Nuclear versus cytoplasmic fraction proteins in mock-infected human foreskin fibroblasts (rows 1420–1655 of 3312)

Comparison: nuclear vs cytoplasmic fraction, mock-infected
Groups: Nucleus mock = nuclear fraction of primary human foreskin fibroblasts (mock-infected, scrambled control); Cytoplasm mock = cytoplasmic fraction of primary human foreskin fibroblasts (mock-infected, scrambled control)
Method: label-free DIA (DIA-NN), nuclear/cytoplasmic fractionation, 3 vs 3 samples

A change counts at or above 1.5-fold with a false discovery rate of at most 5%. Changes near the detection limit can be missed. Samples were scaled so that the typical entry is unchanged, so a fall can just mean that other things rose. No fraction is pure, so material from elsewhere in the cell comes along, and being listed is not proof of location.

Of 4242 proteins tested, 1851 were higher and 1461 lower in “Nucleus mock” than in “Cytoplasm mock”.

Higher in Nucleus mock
LAMTOR4 (Ragulator complex protein LAMTOR4) [Q0VGL1]: 7×, 3/3 agree, q=9e-06; CIP2A (Protein CIP2A) [Q8TCG1]: 7×, 2/2 agree, q=2e-05; CTR9 (RNA polymerase-associated protein CTR9 homolog) [Q6PD62]: 7×, 3/3 agree, q=4e-06; RBBP6 (E3 ubiquitin-protein ligase RBBP6) [Q7Z6E9]: 7×, 3/3 agree, q=0.0001; NKAP (NF-kappa-B-activating protein) [Q8N5F7]: 7×, 3/3 agree, q=0.0001; PNO1 (RNA-binding protein PNO1) [Q9NRX1]: 7×, 3/3 agree, q=2e-06; SMARCA2 (SWI/SNF-related matrix-associated actin-dependent regulator of chromatin subfamily A member 2) [P51531]: 7×, 3/3 agree, q=0.04; ACTA1 (Actin, alpha skeletal muscle) [P68133]: 7×, 3/3 agree, q=1e-06; MYH11 (Myosin-11) [P35749]: 6.9×, 3/3 agree, q=6e-06; MYL12B/MYL12A (Myosin regulatory light chain 12B) [O14950]: 6.9×, 3/3 agree, q=1e-06; MAN2A1 (Alpha-mannosidase 2) [Q16706]: 6.9×, 3/3 agree, q=9e-07; GJC1 (Gap junction gamma-1 protein) [P36383]: 6.9×, 3/3 agree, q=0.0004; CASK (Peripheral plasma membrane protein CASK) [O14936]: 6.9×, 3/3 agree, q=2e-06; RHOJ (Rho-related GTP-binding protein RhoJ) [Q9H4E5]: 6.9×, 3/3 agree, q=0.0003; RPP30 (Ribonuclease P protein subunit p30) [P78346]: 6.8×, 3/3 agree, q=5e-06; GTF3C3 (General transcription factor 3C polypeptide 3) [Q9Y5Q9]: 6.8×, 3/3 agree, q=8e-06; BUD31 (Protein BUD31 homolog) [P41223]: 6.8×, 3/3 agree, q=0.0002; POLR2E (DNA-directed RNA polymerases I, II, and III subunit RPABC1) [P19388]: 6.7×, 3/3 agree, q=7e-07; TM9SF1 (Transmembrane 9 superfamily member 1) [O15321]: 6.7×, 3/3 agree, q=2e-06; TOMM22 (Mitochondrial import receptor subunit TOM22 homolog) [Q9NS69]: 6.7×, 3/3 agree, q=1e-05; TARDBP (TAR DNA-binding protein 43) [Q13148]: 6.7×, 3/3 agree, q=9e-07; POLR2C (DNA-directed RNA polymerase II subunit RPB3) [P19387]: 6.7×, 3/3 agree, q=4e-06; CSGALNACT2 (Chondroitin sulfate N-acetylgalactosaminyltransferase 2) [Q8N6G5]: 6.7×, 3/3 agree, q=4e-05; CHERP (Calcium homeostasis endoplasmic reticulum protein) [Q8IWX8]: 6.7×, 3/3 agree, q=2e-06; NEBL (Nebulette) [O76041]: 6.7×, 3/3 agree, q=0.03.
STEAP2 (Metalloreductase STEAP2) [Q8NFT2]: 6.7×, 3/3 agree, q=3e-05; CEP43 (Centrosomal protein 43) [O95684]: 6.6×, 3/3 agree, q=0.0001; TCERG1 (Transcription elongation regulator 1) [O14776]: 6.6×, 3/3 agree, q=3e-06; LSM4 (U6 snRNA-associated Sm-like protein LSm4) [Q9Y4Z0]: 6.6×, 3/3 agree, q=2e-05; POLR1E (DNA-directed RNA polymerase I subunit RPA49) [Q9GZS1]: 6.6×, 3/3 agree, q=0.0003; APOOL (MICOS complex subunit MIC27) [Q6UXV4]: 6.6×, 3/3 agree, q=3e-06; NOP9 (Nucleolar protein 9) [Q86U38]: 6.6×, 3/3 agree, q=7e-06; RGMB (Repulsive guidance molecule B) [Q6NW40]: 6.6×, 3/3 agree, q=2e-05; ESF1 (ESF1 homolog) [Q9H501]: 6.6×, 3/3 agree, q=0.0004; SSPN (Sarcospan) [Q14714]: 6.6×, 3/3 agree, q=4e-05; DUSP14 (Dual specificity protein phosphatase 14) [O95147]: 6.6×, 3/3 agree, q=1e-05; POLR2H (DNA-directed RNA polymerases I, II, and III subunit RPABC3) [P52434]: 6.6×, 3/3 agree, q=4e-06; UTRN (Utrophin) [P46939]: 6.6×, 3/3 agree, q=3e-06; HNRNPH2 (Heterogeneous nuclear ribonucleoprotein H2) [P55795]: 6.6×, 3/3 agree, q=2e-06; POLR2B (DNA-directed RNA polymerase II subunit RPB2) [P30876]: 6.6×, 3/3 agree, q=2e-06; ACTR8 (Actin-related protein 8) [Q9H981]: 6.5×, 3/3 agree, q=9e-05; LAMTOR3 (Ragulator complex protein LAMTOR3) [Q9UHA4]: 6.5×, 3/3 agree, q=8e-06; MYL9 (Myosin regulatory light polypeptide 9) [P24844]: 6.5×, 3/3 agree, q=1e-06; GALNT2 (Polypeptide N-acetylgalactosaminyltransferase 2) [Q10471]: 6.5×, 3/3 agree, q=7e-07; CDC73 (Parafibromin) [Q6P1J9]: 6.5×, 3/3 agree, q=1e-06; TMEM231 (Transmembrane protein 231) [Q9H6L2]: 6.5×, 3/3 agree, q=4e-05; ERLIN1 (Erlin-1) [O75477]: 6.5×, 3/3 agree, q=3e-06; SMNDC1 (Survival of motor neuron-related-splicing factor 30) [O75940]: 6.4×, 3/3 agree, q=2e-05; GLT8D2 (Glycosyltransferase 8 domain-containing protein 2) [Q9H1C3]: 6.4×, 3/3 agree, q=0.002; LSM6 (U6 snRNA-associated Sm-like protein LSm6) [P62312]: 6.4×, 3/3 agree, q=6e-06.
PLCD3 (1-phosphatidylinositol 4,5-bisphosphate phosphodiesterase delta-3) [Q8N3E9]: 6.3×, 3/3 agree, q=2e-06; BOD1L1 (Biorientation of chromosomes in cell division protein 1-like 1) [Q8NFC6]: 6.3×, 3/3 agree, q=0.0004; MGAT1 (Alpha-1,3-mannosyl-glycoprotein 2-beta-N-acetylglucosaminyltransferase) [P26572]: 6.3×, 3/3 agree, q=1e-06; CSNK1G1/CSNK1G3 (Casein kinase I isoform gamma-1) [Q9HCP0]: 6.3×, 3/3 agree, q=1e-05; ACTBL2 (Beta-actin-like protein 2) [Q562R1]: 6.3×, 3/3 agree, q=9e-05; ZHX2 (Zinc fingers and homeoboxes protein 2) [Q9Y6X8]: 6.3×, 3/3 agree, q=1e-05; GLB1 (Beta-galactosidase) [P16278]: 6.3×, 3/3 agree, q=9e-07; PEX14 (Peroxisomal membrane protein PEX14) [O75381]: 6.3×, 3/3 agree, q=2e-06; UBXN2A (UBX domain-containing protein 2A) [P68543]: 6.3×, 3/3 agree, q=0.001; PHKA2 (Phosphorylase b kinase regulatory subunit alpha, liver isoform) [P46019]: 6.3×, 3/3 agree, q=0.002; ZNF638 (Zinc finger protein 638) [Q14966]: 6.2×, 3/3 agree, q=0.002; GTF3C4 (General transcription factor 3C polypeptide 4) [Q9UKN8]: 6.2×, 3/3 agree, q=3e-06; SAP30BP (SAP30-binding protein) [Q9UHR5]: 6.2×, 3/3 agree, q=0.0001; MYL6 (Myosin light polypeptide 6) [P60660]: 6.2×, 3/3 agree, q=1e-06; C10orf67 (Uncharacterized protein C10orf67, mitochondrial) [Q8IYJ2]: 6.2×, 3/3 agree, q=3e-05; MGAT2 (Alpha-1,6-mannosyl-glycoprotein 2-beta-N-acetylglucosaminyltransferase) [Q10469]: 6.2×, 3/3 agree, q=1e-06; MGST3 (Glutathione S-transferase 3, mitochondrial) [O14880]: 6.2×, 3/3 agree, q=0.0007; ANAPC1 (Anaphase-promoting complex subunit 1) [Q9H1A4]: 6.1×, 3/3 agree, q=2e-06; NCBP1 (Nuclear cap-binding protein subunit 1) [Q09161]: 6.1×, 3/3 agree, q=2e-06; AHDC1 (Transcription factor Gibbin) [Q5TGY3]: 6.1×, 3/3 agree, q=0.0003; RFC1 (Replication factor C subunit 1) [P35251]: 6.1×, 3/3 agree, q=2e-05; TMEM51 (Transmembrane protein 51) [Q9NW97]: 6.1×, 2/2 agree, q=0.02; CDK11B (Cyclin-dependent kinase 11B) [P21127]: 6.1×, 3/3 agree, q=1e-06; UTP6 (U3 small nucleolar RNA-associated protein 6 homolog) [Q9NYH9]: 6×, 3/3 agree, q=5e-06; RNF2 (E3 ubiquitin-protein ligase RING2) [Q99496]: 6×, 3/3 agree, q=2e-05.
RBM26 (RNA-binding protein 26) [Q5T8P6]: 6×, 3/3 agree, q=2e-06; TRMT1L (tRNA (guanine(27)-N(2))-dimethyltransferase) [Q7Z2T5]: 6×, 3/3 agree, q=7e-06; RBBP7 (Histone-binding protein RBBP7) [Q16576]: 6×, 3/3 agree, q=1e-05; RAD50 (DNA repair protein RAD50) [Q92878]: 6×, 3/3 agree, q=7e-06; KIRREL1 (Kin of IRRE-like protein 1) [Q96J84]: 6×, 3/3 agree, q=4e-06; VDAC3 (Non-selective voltage-gated ion channel VDAC3) [Q9Y277]: 6×, 3/3 agree, q=8e-06; MED15 (Mediator of RNA polymerase II transcription subunit 15) [Q96RN5]: 6×, 3/3 agree, q=1e-05; TFAP2D (Transcription factor AP-2-delta) [Q7Z6R9]: 5.9×, 2/2 agree, q=0.0002; PDS5B (Sister chromatid cohesion protein PDS5 homolog B) [Q9NTI5]: 5.8×, 3/3 agree, q=4e-06; GLIPR1 (Glioma pathogenesis-related protein 1) [P48060]: 5.8×, 3/3 agree, q=6e-05; TNS1 (Tensin-1) [Q9HBL0]: 5.8×, 3/3 agree, q=1e-06; MIER1 (Mesoderm induction early response protein 1) [Q8N108]: 5.8×, 3/3 agree, q=0.0002; PIEZO1 (Piezo-type mechanosensitive ion channel component 1) [Q92508]: 5.8×, 3/3 agree, q=9e-07; HMGN4 (High mobility group nucleosome-binding domain-containing protein 4) [O00479]: 5.8×, 3/3 agree, q=5e-06; VDAC2 (Non-selective voltage-gated ion channel VDAC2) [P45880]: 5.8×, 3/3 agree, q=1e-05; RBM4B/RBM4 (RNA-binding protein 4B) [Q9BQ04]: 5.7×, 3/3 agree, q=2e-06; SLC5A3 (Sodium/myo-inositol cotransporter) [P53794]: 5.7×, 3/3 agree, q=2e-05; PPIL1 (Peptidyl-prolyl cis-trans isomerase-like 1) [Q9Y3C6]: 5.7×, 3/3 agree, q=5e-06; TRIM28 (Transcription intermediary factor 1-beta) [Q13263]: 5.7×, 3/3 agree, q=9e-07; NSMCE1 (Non-structural maintenance of chromosomes element 1 homolog) [Q8WV22]: 5.7×, 3/3 agree, q=0.0002; RBM10 (RNA-binding protein 10) [P98175]: 5.7×, 3/3 agree, q=5e-06; ACTG2/ACTA1 (Actin, gamma-enteric smooth muscle) [P63267]: 5.6×, 3/3 agree, q=8e-06; FYN (Tyrosine-protein kinase Fyn) [P06241]: 5.6×, 3/3 agree, q=0.0003; RPP38 (Ribonuclease P protein subunit p38) [P78345]: 5.6×, 3/3 agree, q=2e-06; ZNF384 (Zinc finger protein 384) [Q8TF68]: 5.6×, 3/3 agree, q=0.0004.
LIN7C (Protein lin-7 homolog C) [Q9NUP9]: 5.6×, 3/3 agree, q=3e-05; MCM2 (DNA replication licensing factor MCM2) [P49736]: 5.6×, 3/3 agree, q=1e-06; MRE11 (Double-strand break repair protein MRE11) [P49959]: 5.6×, 3/3 agree, q=5e-06; SMPD4 (Sphingomyelin phosphodiesterase 4) [Q9NXE4]: 5.6×, 3/3 agree, q=1e-06; LACC1 (Purine nucleoside phosphorylase LACC1) [Q8IV20]: 5.6×, 3/3 agree, q=0.0001; DMD/UTRN (Dystrophin) [P11532]: 5.6×, 3/3 agree, q=6e-05; MYO6 (Unconventional myosin-VI) [Q9UM54]: 5.5×, 3/3 agree, q=2e-06; MAN2A2 (Alpha-mannosidase 2x) [P49641]: 5.5×, 3/3 agree, q=5e-05; DSEL (Dermatan-sulfate epimerase-like protein) [Q8IZU8]: 5.5×, 3/3 agree, q=0.0003; GOLM2 (Protein GOLM2) [Q6P4E1]: 5.5×, 3/3 agree, q=2e-05; SCAF11 (Protein SCAF11) [Q99590]: 5.5×, 3/3 agree, q=1e-05; PEX10 (Peroxisome biogenesis factor 10) [O60683]: 5.5×, 3/3 agree, q=0.0001; MYLK (Myosin light chain kinase, smooth muscle) [Q15746]: 5.4×, 3/3 agree, q=3e-06; HIP1 (Huntingtin-interacting protein 1) [O00291]: 5.4×, 3/3 agree, q=3e-06; HCFC2 (Host cell factor 2) [Q9Y5Z7]: 5.4×, 3/3 agree, q=0.0003; PHYKPL (5-phosphohydroxy-L-lysine phospho-lyase) [Q8IUZ5]: 5.4×, 3/3 agree, q=6e-06; CACTIN (Splicing factor Cactin) [Q8WUQ7]: 5.4×, 3/3 agree, q=1e-05; SLC35E1 (Solute carrier family 35 member E1) [Q96K37]: 5.4×, 3/3 agree, q=3e-05.

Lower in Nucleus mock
SEC24A (Protein transport protein Sec24A) [O95486]: 5×, 3/3 agree, q=0.02; MPDU1 (Mannose-P-dolichol utilization defect 1 protein) [O75352]: 5×, 3/3 agree, q=0.0001; NEK9 (Serine/threonine-protein kinase Nek9) [Q8TD19]: 5×, 3/3 agree, q=2e-05; ATG4B (Cysteine protease ATG4B) [Q9Y4P1]: 5×, 2/2 agree, q=0.0001; ZW10 (Centromere/kinetochore protein zw10 homolog) [O43264]: 5×, 3/3 agree, q=1e-05; COMMD10 (COMM domain-containing protein 10) [Q9Y6G5]: 5×, 2/2 agree, q=0.0007; BTF3L4 (Transcription factor BTF3 homolog 4) [Q96K17]: 5×, 2/2 agree, q=0.0007; AP3S1 (AP-3 complex subunit sigma-1) [Q92572]: 5×, 3/3 agree, q=5e-05; EIF4G1 (Eukaryotic translation initiation factor 4 gamma 1) [Q04637]: 5×, 3/3 agree, q=4e-05; ABCF1 (ATP-binding cassette sub-family F member 1) [Q8NE71]: 5×, 3/3 agree, q=0.001; OGFR (Opioid growth factor receptor) [Q9NZT2]: 5×, 2/2 agree, q=0.0009; NSFL1C (NSFL1 cofactor p47) [Q9UNZ2]: 5×, 3/3 agree, q=4e-05; GLOD4 (Glyoxalase domain-containing protein 4) [Q9HC38]: 5×, 2/2 agree, q=0.001; ACOT9 (Acyl-coenzyme A thioesterase 9, mitochondrial) [Q9Y305]: 5×, 3/3 agree, q=0.0001; RPLP2 (Large ribosomal subunit protein P2) [P05387]: 5×, 3/3 agree, q=0.0007; PRPS2/PRPS1 (Ribose-phosphate pyrophosphokinase 2) [P11908]: 4.9×, 2/2 agree, q=0.01; SNX5 (Sorting nexin-5) [Q9Y5X3]: 4.9×, 3/3 agree, q=9e-05; ERO1A (ERO1-like protein alpha) [Q96HE7]: 4.9×, 2/2 agree, q=0.0003; FKBP15 (FK506-binding protein 15) [Q5T1M5]: 4.9×, 3/3 agree, q=0.0005; GALK1 (Galactokinase) [P51570]: 4.9×, 3/3 agree, q=4e-06; ECHS1 (Enoyl-CoA hydratase, mitochondrial) [P30084]: 4.9×, 3/3 agree, q=0.002; LUC7L/LUC7L2 (Putative RNA-binding protein Luc7-like 1) [Q9NQ29]: 4.9×, 2/2 agree, q=9e-05; PSAT1 (Phosphoserine aminotransferase) [Q9Y617]: 4.9×, 3/3 agree, q=0.0001.
MRPS18B (Small ribosomal subunit protein mS40) [Q9Y676]: 4.9×, 2/2 agree, q=0.01; VTA1 (Vacuolar protein sorting-associated protein VTA1 homolog) [Q9NP79]: 4.8×, 3/3 agree, q=7e-05; ATP5MK (ATP synthase F(0) complex subunit k, mitochondrial) [Q96IX5]: 4.8×, 3/3 agree, q=0.0006; SFN (14-3-3 protein sigma) [P31947]: 4.8×, 2/2 agree, q=3e-05; MARCKSL1 (MARCKS-related protein) [P49006]: 4.8×, 2/2 agree, q=0.009; DENR (Density-regulated protein) [O43583]: 4.8×, 2/2 agree, q=0.0003; ALDH2 (Aldehyde dehydrogenase, mitochondrial) [P05091]: 4.8×, 3/3 agree, q=3e-06; B2M (Beta-2-microglobulin) [P61769]: 4.8×, 3/3 agree, q=0.001; ACAA2 (3-ketoacyl-CoA thiolase, mitochondrial) [P42765]: 4.8×, 3/3 agree, q=4e-06; PLEKHO2 (Pleckstrin homology domain-containing family O member 2) [Q8TD55]: 4.8×, 3/3 agree, q=0.0008; PTGIS (Prostacyclin synthase) [Q16647]: 4.8×, 3/3 agree, q=0.0007; ELOVL1 (Very long chain fatty acid elongase 1) [Q9BW60]: 4.8×, 3/3 agree, q=0.007; EHD1 (EH domain-containing protein 1) [Q9H4M9]: 4.8×, 3/3 agree, q=5e-05; LPP (Lipoma-preferred partner) [Q93052]: 4.8×, 3/3 agree, q=0.0005; PAIP1 (Polyadenylate-binding protein-interacting protein 1) [Q9H074]: 4.8×, 3/3 agree, q=3e-05; CTHRC1 (Collagen triple helix repeat-containing protein 1) [Q96CG8]: 4.8×, 3/3 agree, q=0.0002; CNRIP1 (CB1 cannabinoid receptor-interacting protein 1) [Q96F85]: 4.8×, 3/3 agree, q=0.0001; CRYAB (Alpha-crystallin B chain) [P02511]: 4.8×, 3/3 agree, q=1e-05; RAB11B (Ras-related protein Rab-11B) [Q15907]: 4.8×, 3/3 agree, q=2e-05; EIF4A1 (Eukaryotic initiation factor 4A-I) [P60842]: 4.8×, 3/3 agree, q=1e-05; RELCH (RAB11-binding protein RELCH) [Q9P260]: 4.7×, 2/2 agree, q=4e-05; SNAP29 (Synaptosomal-associated protein 29) [O95721]: 4.7×, 3/3 agree, q=6e-05; YAP1 (Transcriptional coactivator YAP1) [P46937]: 4.7×, 3/3 agree, q=1e-05.
M6PR (Cation-dependent mannose-6-phosphate receptor) [P20645]: 4.7×, 2/2 agree, q=0.0001; LONP1 (Lon protease homolog, mitochondrial) [P36776]: 4.7×, 3/3 agree, q=0.0009; TRAPPC3 (Trafficking protein particle complex subunit 3) [O43617]: 4.7×, 2/2 agree, q=0.0005; CDK4 (Cyclin-dependent kinase 4) [P11802]: 4.7×, 2/2 agree, q=0.0001; SPTLC2 (Serine palmitoyltransferase 2) [O15270]: 4.7×, 2/2 agree, q=2e-05; LRRC47 (Leucine-rich repeat-containing protein 47) [Q8N1G4]: 4.7×, 3/3 agree, q=2e-05; NXN (Nucleoredoxin) [Q6DKJ4]: 4.7×, 3/3 agree, q=0.0003; FLNC (Filamin-C) [Q14315]: 4.7×, 3/3 agree, q=2e-05; DTYMK (Thymidylate kinase) [P23919]: 4.7×, 2/2 agree, q=0.03; IARS2 (Isoleucine--tRNA ligase, mitochondrial) [Q9NSE4]: 4.7×, 3/3 agree, q=7e-06; AGPS (Alkyldihydroxyacetonephosphate synthase, peroxisomal) [O00116]: 4.7×, 3/3 agree, q=0.007; EHD3 (EH domain-containing protein 3) [Q9NZN3]: 4.7×, 3/3 agree, q=0.0001; YWHAB (14-3-3 protein beta/alpha) [P31946]: 4.7×, 3/3 agree, q=6e-05; APRT (Adenine phosphoribosyltransferase) [P07741]: 4.7×, 3/3 agree, q=0.02; NMT1 (Glycylpeptide N-tetradecanoyltransferase 1) [P30419]: 4.6×, 3/3 agree, q=0.002; PDAP1 (28 kDa heat- and acid-stable phosphoprotein) [Q13442]: 4.6×, 2/2 agree, q=0.0003; DRG1 (Developmentally-regulated GTP-binding protein 1) [Q9Y295]: 4.6×, 2/2 agree, q=0.0003; CBFB (Core-binding factor subunit beta) [Q13951]: 4.6×, 3/3 agree, q=5e-05; PDLIM4 (PDZ and LIM domain protein 4) [P50479]: 4.6×, 2/2 agree, q=0.0002; PGRMC2 (Membrane-associated progesterone receptor component 2) [O15173]: 4.6×, 3/3 agree, q=1e-05; SH3GL1 (Endophilin-A2) [Q99961]: 4.6×, 2/2 agree, q=0.0006; ARCN1 (Coatomer subunit delta) [P48444]: 4.6×, 3/3 agree, q=4e-05; FARSA (Phenylalanine--tRNA ligase alpha subunit) [Q9Y285]: 4.6×, 3/3 agree, q=0.0002.
ILVBL (2-hydroxyacyl-CoA lyase 2) [A1L0T0]: 4.6×, 3/3 agree, q=0.0006; BZW1 (eIF5-mimic protein 2) [Q7L1Q6]: 4.6×, 3/3 agree, q=3e-06; SQOR (Sulfide:quinone oxidoreductase, mitochondrial) [Q9Y6N5]: 4.6×, 3/3 agree, q=0.0003; FARSB (Phenylalanine--tRNA ligase beta subunit) [Q9NSD9]: 4.6×, 3/3 agree, q=0.0002; FERMT2 (Fermitin family homolog 2) [Q96AC1]: 4.6×, 3/3 agree, q=1e-05; PUS1 (Pseudouridylate synthase 1 homolog) [Q9Y606]: 4.5×, 2/2 agree, q=0.0001; UBQLN2 (Ubiquilin-2) [Q9UHD9]: 4.5×, 3/3 agree, q=1e-05; LRPAP1 (Alpha-2-macroglobulin receptor-associated protein) [P30533]: 4.5×, 3/3 agree, q=6e-05; ARHGEF1 (Rho guanine nucleotide exchange factor 1) [Q92888]: 4.5×, 2/2 agree, q=0.005; XPOT (Exportin-T) [O43592]: 4.5×, 2/2 agree, q=3e-05; ATP5F1A (ATP synthase F(1) complex subunit alpha, mitochondrial) [P25705]: 4.5×, 3/3 agree, q=0.002; RAD23B (UV excision repair protein RAD23 homolog B) [P54727]: 4.5×, 3/3 agree, q=0.0003; CAT (Catalase) [P04040]: 4.5×, 3/3 agree, q=7e-05; ATP5F1D (ATP synthase F(1) complex subunit delta, mitochondrial) [P30049]: 4.5×, 3/3 agree, q=0.003; SUGT1 (Protein SGT1 homolog) [Q9Y2Z0]: 4.5×, 3/3 agree, q=8e-06; SND1 (Staphylococcal nuclease domain-containing protein 1) [Q7KZF4]: 4.5×, 3/3 agree, q=5e-05; PA2G4 (Proliferation-associated protein 2G4) [Q9UQ80]: 4.5×, 3/3 agree, q=5e-05; CAND1 (Cullin-associated NEDD8-dissociated protein 1) [Q86VP6]: 4.5×, 3/3 agree, q=2e-06; PRRC1 (Protein PRRC1) [Q96M27]: 4.5×, 3/3 agree, q=0.01; ALDH1L2 (Mitochondrial 10-formyltetrahydrofolate dehydrogenase) [Q3SY69]: 4.5×, 3/3 agree, q=0.0004; TIMM50 (Mitochondrial import inner membrane translocase subunit TIM50) [Q3ZCQ8]: 4.5×, 3/3 agree, q=0.003; MIA3 (Transport and Golgi organization protein 1 homolog) [Q5JRA6]: 4.5×, 2/2 agree, q=0.001; ACADM (Medium-chain specific acyl-CoA dehydrogenase, mitochondrial) [P11310]: 4.5×, 2/2 agree, q=5e-05.
RETREG3 (Reticulophagy regulator 3) [Q86VR2]: 4.5×, 2/2 agree, q=5e-05; AIP (AH receptor-interacting protein) [O00170]: 4.4×, 3/3 agree, q=0.01; PPP1R18 (Phostensin) [Q6NYC8]: 4.4×, 2/2 agree, q=5e-05; ARL1 (ADP-ribosylation factor-like protein 1) [P40616]: 4.4×, 3/3 agree, q=0.0003; TPD52L2 (Tumor protein D54) [O43399]: 4.4×, 3/3 agree, q=0.001; SMG9 (Nonsense-mediated mRNA decay factor SMG9) [Q9H0W8]: 4.4×, 2/2 agree, q=0.0002; TRIP6 (Thyroid receptor-interacting protein 6) [Q15654]: 4.4×, 3/3 agree, q=0.0002; PFKP (ATP-dependent 6-phosphofructokinase, platelet type) [Q01813]: 4.4×, 3/3 agree, q=0.0002; RACK1 (Small ribosomal subunit protein RACK1) [P63244]: 4.4×, 3/3 agree, q=5e-06; DECR1 (2,4-dienoyl-CoA reductase [(3E)-enoyl-CoA-producing], mitochondrial) [Q16698]: 4.4×, 3/3 agree, q=4e-05; TOR1A (Torsin-1A) [O14656]: 4.4×, 2/2 agree, q=7e-05; LMAN1 (Protein ERGIC-53) [P49257]: 4.3×, 3/3 agree, q=5e-05; SUCLG2 (Succinate--CoA ligase [GDP-forming] subunit beta, mitochondrial) [Q96I99]: 4.3×, 3/3 agree, q=6e-06; PTPN11 (Tyrosine-protein phosphatase non-receptor type 11) [Q06124]: 4.3×, 3/3 agree, q=0.0006; RAB1B (Ras-related protein Rab-1B) [Q9H0U4]: 4.3×, 3/3 agree, q=8e-05; PYM1 (Partner of Y14 and mago) [Q9BRP8]: 4.3×, 2/2 agree, q=0.0002; FRMD4A (FERM domain-containing protein 4A) [Q9P2Q2]: 4.3×, 2/2 agree, q=0.0002; SHC1 (SHC-transforming protein 1) [P29353]: 4.3×, 2/2 agree, q=0.01; HSP90AB4P (Putative heat shock protein HSP 90-beta 4) [Q58FF6]: 4.3×, 3/3 agree, q=6e-05; YKT6 (Synaptobrevin homolog YKT6) [O15498]: 4.3×, 3/3 agree, q=3e-05; UFM1 (Ubiquitin-fold modifier 1) [P61960]: 4.3×, 3/3 agree, q=9e-06; GNPAT (Dihydroxyacetone phosphate acyltransferase) [O15228]: 4.3×, 2/2 agree, q=0.0007; ITGA5 (Integrin alpha-5) [P08648]: 4.3×, 3/3 agree, q=0.0002.
MAP1A (Microtubule-associated protein 1A) [P78559]: 4.3×, 3/3 agree, q=0.0001; PFDN6 (Prefoldin subunit 6) [O15212]: 4.3×, 2/2 agree, q=0.001; RASA2 (Ras GTPase-activating protein 2) [Q15283]: 4.3×, 2/2 agree, q=0.001.